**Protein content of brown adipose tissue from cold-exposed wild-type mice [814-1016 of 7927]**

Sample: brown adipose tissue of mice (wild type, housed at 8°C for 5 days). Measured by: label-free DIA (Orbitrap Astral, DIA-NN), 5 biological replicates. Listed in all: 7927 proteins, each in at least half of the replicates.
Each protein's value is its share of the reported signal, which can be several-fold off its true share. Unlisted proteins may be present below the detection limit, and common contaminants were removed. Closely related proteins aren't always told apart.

Rank	Gene	Protein	Share (ppm)
814	Metap1	Methionine aminopeptidase 1	110
815	Anp32a	Acidic leucine-rich nuclear phosphoprotein 32 family member A	110
816	Eif2s3x	Eukaryotic translation initiation factor 2 subunit 3, X-linked	110
817	Ssbp1	Single-stranded DNA-binding protein, mitochondrial	110
818	Epb41l2	Band 4.1-like protein 2	110
819	Tspo	Translocator protein	110
820	Tomm70	Mitochondrial import receptor subunit TOM70	110
821	Pafah1b1	Platelet-activating factor acetylhydrolase IB subunit beta	110
822	Eif2a	Eukaryotic translation initiation factor 2A	110
823	H1-1	Histone H1.1	110
824	Ptcd2	Pentatricopeptide repeat-containing protein 2, mitochondrial	110
825	Prep	Prolyl endopeptidase	110
826	Impa1	Inositol monophosphatase 1	110
827	Capza1	F-actin-capping protein subunit alpha-1	110
828	Ddx39b	Spliceosome RNA helicase Ddx39b	110
829	Ociad1	OCIA domain-containing protein 1	110
830	Ca14	Carbonic anhydrase 14	110
831	Septin2	Septin-2	110
832	Pls3	Plastin-3	110
833	Ube2v1	Ubiquitin-conjugating enzyme E2 variant 1	110
834	Dynll2	Dynein light chain 2, cytoplasmic	110
835	Chchd6	MICOS complex subunit Mic25	110
836	Pdp2	[Pyruvate dehydrogenase [acetyl-transferring]]-phosphatase 2, mitochondrial	110
837	Dnaja2	DnaJ homolog subfamily A member 2	110
838	Ddhd2	Triacylglycerol hydrolase DDHD2	110
839	Txnrd1	Thioredoxin reductase 1, cytoplasmic	110
840	Oat	Ornithine aminotransferase, mitochondrial	110
841	Aldh1a7	Aldehyde dehydrogenase, cytosolic 1	110
842	Ccdc51	Mitochondrial potassium channel	110
843	Ndrg2	Protein NDRG2	110
844	Sfpq	Splicing factor, proline- and glutamine-rich	110
845	Rtn4ip1	NAD(P)H oxidoreductase RTN4IP1, mitochondrial	110
846	Vat1	Synaptic vesicle membrane protein VAT-1 homolog	110
847	Endog	Endonuclease G, mitochondrial	110
848	Slc4a4	Electrogenic sodium bicarbonate cotransporter 1	110
849	Acsf2	Medium-chain acyl-CoA ligase ACSF2, mitochondrial	110
850	Tpt1	Translationally-controlled tumor protein	110
851	Hnrnpm	Heterogeneous nuclear ribonucleoprotein M	110
852	Cct7	T-complex protein 1 subunit eta	110
853	Scarb2	Lysosome membrane protein 2	110
854	Cyp2b10	Cytochrome P450 2B10	110
855	Psmc1	26S proteasome regulatory subunit 4	110
856	Nmt1	Glycylpeptide N-tetradecanoyltransferase 1	110
857	Ranbp2	E3 SUMO-protein ligase RanBP2	110
858	Plin4	Perilipin-4	110
859	Eif3m	Eukaryotic translation initiation factor 3 subunit M	110
860	Wasf2	Actin-binding protein WASF2	100
861	Rpl35	Large ribosomal subunit protein uL29	100
862	Cyb5a	Cytochrome b5	100
863	Atad1	Outer mitochondrial transmembrane helix translocase	100
864	Septin8	Septin-8	100
865	Ybx1	Y-box-binding protein 1	100
866	Eef1b	Elongation factor 1-beta	100
867	Acss3	Acyl-CoA synthetase short-chain family member 3, mitochondrial	100
868	Ppp2ca	Serine/threonine-protein phosphatase 2A catalytic subunit alpha isoform	100
869	Rpl21	Large ribosomal subunit protein eL21	100
870	Oxa1l	Mitochondrial inner membrane protein OXA1L	100
871	Aqp7	Aquaporin-7	100
872	Tagln	Transgelin	100
873	Vars2	Valine--tRNA ligase, mitochondrial	100
874	Lamb1	Laminin subunit beta-1	100
875	Aldh1l1	Cytosolic 10-formyltetrahydrofolate dehydrogenase	100
876	Vps29	Vacuolar protein sorting-associated protein 29	100
877	Fam3c	Protein FAM3C	100
878	Mtfp1	Mitochondrial fission process protein 1	100
879	Vps26a	Vacuolar protein sorting-associated protein 26A	100
880	Cstb	Cystatin-B	100
881	Slc4a1	Band 3 anion transport protein	100
882	Hmgcl	Hydroxymethylglutaryl-CoA lyase, mitochondrial	100
883	Cast	Calpastatin	100
884	Pcbp1	Poly(rC)-binding protein 1	100
885	Psmb5	Proteasome subunit beta type-5	100
886	Mmaa	Methylmalonic aciduria type A homolog, mitochondrial	99
887	Ergic3	Endoplasmic reticulum-Golgi intermediate compartment protein 3	99
888	Mrpl37	Large ribosomal subunit protein mL37	99
889	Bzw1	eIF5-mimic protein 2	99
890	Ces1f	Carboxylesterase 1F	99
891	Pa2g4	Proliferation-associated protein 2G4	99
892	Mtco1	Cytochrome c oxidase subunit 1	99
893	Atp1a1	Sodium/potassium-transporting ATPase subunit alpha-1	99
894	Dync1i2	Cytoplasmic dynein 1 intermediate chain 2	99
895	Abi3	ABI gene family member 3	99
896	Lrrc57	Leucine-rich repeat-containing protein 57	98
897	Ddost	Dolichyl-diphosphooligosaccharide--protein glycosyltransferase 48 kDa subunit	98
898	Hnrnpf	Heterogeneous nuclear ribonucleoprotein F	98
899	Dhrs1	Dehydrogenase/reductase SDR family member 1	98
900	Cav2	Caveolin-2	98
901	Cspg4	Chondroitin sulfate proteoglycan 4	98
902	Cfl2	Cofilin-2	98
903	Afg2a	ATPase family gene 2 protein homolog A	98
904	Hspa12b	Heat shock 70 kDa protein 12B	98
905	Erlin2	Erlin-2	97
906	Aldh7a1	Alpha-aminoadipic semialdehyde dehydrogenase	97
907	Rpl24	Large ribosomal subunit protein eL24	97
908	Sepsecs	O-phosphoseryl-tRNA(Sec) selenium transferase	97
909	Eml2	Echinoderm microtubule-associated protein-like 2	97
910	Rpl38	Large ribosomal subunit protein eL38	97
911	Eif3d	Eukaryotic translation initiation factor 3 subunit D	96
912	Stx12	Syntaxin-12	96
913	Rras	Ras-related protein R-Ras	96
914	Sptb	Spectrin beta chain, erythrocytic	96
915	Ubr4	E3 ubiquitin-protein ligase UBR4	96
916	Usp5	Ubiquitin carboxyl-terminal hydrolase 5	96
917	M6pr	Cation-dependent mannose-6-phosphate receptor	95
918	Myo18a	Unconventional myosin-XVIIIa	95
919	Tagln2	Transgelin-2	95
920	Sod3	Extracellular superoxide dismutase [Cu-Zn]	95
921	Get3	ATPase GET3	95
922	Psmc5	26S proteasome regulatory subunit 8	95
923	Sdr39u1	Epimerase family protein SDR39U1	95
924	Fundc2	FUN14 domain-containing protein 2	94
925	Ddx3y	ATP-dependent RNA helicase DDX3Y	94
926	Cct5	T-complex protein 1 subunit epsilon	94
927	Tmem43	Transmembrane protein 43	94
928	Rpn2	Dolichyl-diphosphooligosaccharide--protein glycosyltransferase subunit 2	94
929	H2-D1	H-2 class I histocompatibility antigen, D-B alpha chain	94
930	Coq3	Ubiquinone biosynthesis O-methyltransferase, mitochondrial	94
931	Gpt	Alanine aminotransferase 1	93
932	Coq6	Ubiquinone biosynthesis monooxygenase COQ6, mitochondrial	93
933	Cndp2	Cytosolic non-specific dipeptidase	93
934	Cwc15	Spliceosome-associated protein CWC15 homolog	93
935	Dnajc11	DnaJ homolog subfamily C member 11	92
936	Psmb7	Proteasome subunit beta type-7	92
937	Copb2	Coatomer subunit beta'	92
938	Oxnad1	Oxidoreductase NAD-binding domain-containing protein 1	92
939	Comtd1	Catechol O-methyltransferase domain-containing protein 1	92
940	Serpinc1	Antithrombin-III	92
941	Septin9	Septin-9	92
942	Dstn	Destrin	92
943	Cdc37	Hsp90 co-chaperone Cdc37	92
944	Cox20	Cytochrome c oxidase assembly protein COX20, mitochondrial	92
945	Arpc1b	Actin-related protein 2/3 complex subunit 1B	92
946	Mat2a	S-adenosylmethionine synthase isoform type-2	91
947	Apoh	Beta-2-glycoprotein 1	91
948	Tpp1	Tripeptidyl-peptidase 1	91
949	Gpx3	Glutathione peroxidase 3	91
950	Gstm2	Glutathione S-transferase Mu 2	91
951	Gng5	Guanine nucleotide-binding protein G(I)/G(S)/G(O) subunit gamma-5	91
952	Clpx	ATP-dependent clpX-like chaperone, mitochondrial	90
953	Surf1	Surfeit locus protein 1	90
954	Gna13	Guanine nucleotide-binding protein subunit alpha-13	90
955	Ecsit	Evolutionarily conserved signaling intermediate in Toll pathway, mitochondrial	90
956	Atp6v1d	V-type proton ATPase subunit D	90
957	Rps12	Small ribosomal subunit protein eS12	90
958	Ywhah	14-3-3 protein eta	90
959	Sh3gl1	Endophilin-A2	89
960	Col6a1	Collagen alpha-1(VI) chain	89
961	Ptpa	Serine/threonine-protein phosphatase 2A activator	89
962	Fmc1	Protein FMC1 homolog	89
963	Gabarapl2	Gamma-aminobutyric acid receptor-associated protein-like 2	89
964	Gpihbp1	Glycosylphosphatidylinositol-anchored high density lipoprotein-binding protein 1	89
965	Pex1	Peroxisomal ATPase PEX1	89
966	Eif4g1	Eukaryotic translation initiation factor 4 gamma 1	88
967	Hspa1l	Heat shock 70 kDa protein 1-like	88
968	Hacd2	Very-long-chain (3R)-3-hydroxyacyl-CoA dehydratase 2	88
969	Chdh	Choline dehydrogenase, mitochondrial	88
970	Khdrbs3	KH domain-containing, RNA-binding, signal transduction-associated protein 3	88
971	Rps15	Small ribosomal subunit protein uS19	88
972	Tmed9	Transmembrane emp24 domain-containing protein 9	88
973	Clic5	Chloride intracellular channel protein 5	88
974	Rpl9	Large ribosomal subunit protein uL6	87
975	Psmc3	26S proteasome regulatory subunit 6A	87
976	Alad	Delta-aminolevulinic acid dehydratase	87
977	Plpbp	Pyridoxal phosphate homeostasis protein	87
978	H2-Q10	H-2 class I histocompatibility antigen, Q10 alpha chain	87
979	Mpp1	55 kDa erythrocyte membrane protein	87
980	Cd81	CD81 antigen	87
981	Coq7	NADPH-dependent 3-demethoxyubiquinone 3-hydroxylase, mitochondrial	87
982	Dnaja1	DnaJ homolog subfamily A member 1	87
983	Osbpl1a	Oxysterol-binding protein-related protein 1	87
984	Mapk1	Mitogen-activated protein kinase 1	86
985	Acss2	Acetyl-coenzyme A synthetase, cytoplasmic	86
986	Nadsyn1	Glutamine-dependent NAD(+) synthetase	86
987	Tmpo	Lamina-associated polypeptide 2, isoforms alpha/zeta	86
988	Bpgm	Bisphosphoglycerate mutase	86
989	Lyrm7	Complex III assembly factor LYRM7	86
990	Esyt1	Extended synaptotagmin-1	86
991	Gnao1	Guanine nucleotide-binding protein G(o) subunit alpha	86
992	Ide	Insulin-degrading enzyme	85
993	Macroh2a2	Core histone macro-H2A.2	85
994	Lmnb1	Lamin-B1	85
995	Poldip2	Polymerase delta-interacting protein 2	85
996	Srsf7	Serine/arginine-rich splicing factor 7	85
997	Ap1b1	AP-1 complex subunit beta-1	85
998	Nherf2	Na(+)/H(+) exchange regulatory cofactor NHE-RF2	85
999	Psmd11	26S proteasome non-ATPase regulatory subunit 11	85
1000	Impa2	Inositol monophosphatase 2	85
1001	Psmd1	26S proteasome non-ATPase regulatory subunit 1	84
1002	Ilk	Scaffold protein ILK	84
1003	Kdm1a	Lysine-specific histone demethylase 1A	84
1004	Mrpl41	Large ribosomal subunit protein mL41	84
1005	Cox6a1	Cytochrome c oxidase subunit 6A1, mitochondrial	84
1006	Kdr	Vascular endothelial growth factor receptor 2	83
1007	Itpr2	Inositol 1,4,5-trisphosphate-gated calcium channel ITPR2	83
1008	Tomm40	Mitochondrial import receptor subunit TOM40 homolog	83
1009	Cyb5b	Cytochrome b5 type B	83
1010	Fbn1	Fibrillin-1	83
1011	Psmb6	Proteasome subunit beta type-6	83
1012	Ndufaf2	NADH dehydrogenase [ubiquinone] 1 alpha subcomplex assembly factor 2	83
1013	Lama4	Laminin subunit alpha-4	82
1014	S100a6	Protein S100-A6	82
1015	Macf1	Microtubule-actin cross-linking factor 1, isoforms 1/2/3/4	82
1016	Abcf1	ATP-binding cassette sub-family F member 1	82